Short-chain dehydrogenase (PP_0738) in Pseudomonas putida

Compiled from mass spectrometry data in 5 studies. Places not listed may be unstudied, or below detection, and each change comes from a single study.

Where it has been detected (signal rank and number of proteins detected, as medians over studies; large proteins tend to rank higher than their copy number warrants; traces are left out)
• cultured cells; #1400 of 2100 (3 studies, 950 to 2400)

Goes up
• engineered Pseudomonas putida KT2440 strain 2162 cells | gacA deletion vs parent strain | quantified only in gacA deletion (n=4)
• Pseudomonas putida KT2440 engineered strain 2595 | 48 h vs 8 h in deepwell plates | 16x (n=3)

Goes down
• engineered Pseudomonas putida KT2440 strain grown in M9 minimal medium | p-coumarate added to D-alanine and L-malate vs D-alanine and L-malate alone | 3.8x (n=3)
• Pseudomonas putida KT2440 strain HGL0638 cultured in M9 glucose medium | isoprenol vs no isoprenol | 1.6x (n=3)